PF3D7_0708100 (DNA-directed RNA polymerases I, II, and III subunit RPABC5) in Plasmodium falciparum [Q8IC08]

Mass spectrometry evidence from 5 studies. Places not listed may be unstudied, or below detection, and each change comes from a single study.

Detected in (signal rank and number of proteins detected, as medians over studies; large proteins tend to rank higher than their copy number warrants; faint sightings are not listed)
- asexual blood stage (Plasmodium falciparum with Homo sapiens); rank 630 of 5900 (1 study)
- cultured cells; rank 1600 of 3800 (2 studies, 1300 to 1800)
- cultured cells (Plasmodium falciparum with Homo sapiens); rank 1600 of 2500 (1 study)
- gametocytes; rank 2600 of 4300 (1 study)

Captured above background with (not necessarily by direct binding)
- PfSAMS-GFP-BirA pull-down vs wild-type NF54 control pull-down, in streptavidin pull-downs from schizont-stage Plasmodium falciparum NF54 parasites cultured in human erythrocytes: quantified only in PfSAMS BioID (n=3)